Title: CAM7, Calmodulin-7, Arabidopsis thaliana

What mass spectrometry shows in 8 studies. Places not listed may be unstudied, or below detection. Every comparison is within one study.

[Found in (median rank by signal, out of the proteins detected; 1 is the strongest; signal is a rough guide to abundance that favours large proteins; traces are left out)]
  dry seed  #100 of 2800 (1 study)

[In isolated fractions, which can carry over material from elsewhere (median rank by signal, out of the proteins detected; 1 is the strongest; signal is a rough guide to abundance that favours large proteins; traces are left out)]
  root, plasma membrane  #180 of 4800 (1 study)
  chloroplasts  #370 of 3700 (1 study)
  cultured cells, clathrin-coated vesicles  #570 of 3400 (1 study)
  leaf, apoplastic fluid  #380 of 1300 (1 study)

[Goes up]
  leaves of 28-day-old Arabidopsis thaliana plants | pNHP1 line vs wild type | 5.8x (n=3)
  leaves of 28-day-old Arabidopsis thaliana plants | pNHP2 line vs wild type | 5.5x (n=3)

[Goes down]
  whole seedlings of Arabidopsis thaliana Col-0 grown 3 days in the dark | 72 h white light vs 0 h (etiolated) | 1.7x (n=3)
  whole seedlings of Arabidopsis thaliana Col-0 grown 3 days in the dark | 96 h white light vs 0 h (etiolated) | 1.7x (n=3)
  Arabidopsis thaliana Col-0 plants | nitrogen starvation vs control with nitrogen | 3.5x (n=4)
  Arabidopsis thaliana plants | nitrogen starvation vs control with nitrogen, in atg5 knockout | 2.3x (n=4)
  Arabidopsis thaliana plants | nitrogen starvation vs control with nitrogen, in atg7 knockout | 3.7x (n=4)
  Arabidopsis thaliana plants | nitrogen starvation vs control with nitrogen, in atg8 nine-gene mutant | 2.2x (n=4)